## RPL34 – 60S ribosomal protein L34, Gallus gallus [A0A1L1S0X5]

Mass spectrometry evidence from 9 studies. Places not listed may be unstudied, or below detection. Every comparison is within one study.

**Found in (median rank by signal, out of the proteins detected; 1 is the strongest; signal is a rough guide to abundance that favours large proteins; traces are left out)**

liver — #300 of 3300 (2 studies, 280 to 320)
bursa of Fabricius (Gallus gallus with Reticuloendotheliosis virus) — #430 of 5600 (1 study)
midbrain — #720 of 5800 (1 study)
DT40 cells — #710 of 5100 (2 studies, 440 to 970)
skeletal muscle — #330 of 1000 (1 study)
brain — #1100 of 6300 (1 study)
embryonic fibroblasts — #840 of 2300 (1 study)

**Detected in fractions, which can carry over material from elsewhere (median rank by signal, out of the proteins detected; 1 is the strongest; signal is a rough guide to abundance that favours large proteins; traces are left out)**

DT40 cells, chromatin — #520 of 4200 (1 study)

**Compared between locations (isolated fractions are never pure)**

migrasomes (collagen) vs cell body — Gallus gallus embryo cells — 4.2-fold higher (n=3)